EXG1 Note:Similar to EXG1 Glucan 1,3-beta-glucosidase (Yarrowia lipolytica (strain CLIB 122 / E 150)), Yarrowia lipolytica

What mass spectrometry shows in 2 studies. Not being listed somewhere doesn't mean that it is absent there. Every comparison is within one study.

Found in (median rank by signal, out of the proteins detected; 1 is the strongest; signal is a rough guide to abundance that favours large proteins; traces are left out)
* cultured cells  #1600 of 4300 (2 studies)

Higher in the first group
* Yarrowia lipolytica W29 cells in a time-course culture | 29 h vs 8 h | 2.7× (n=2)
* Yarrowia lipolytica W29 cells in a time-course culture | 50 h vs 8 h | 2.9× (n=3)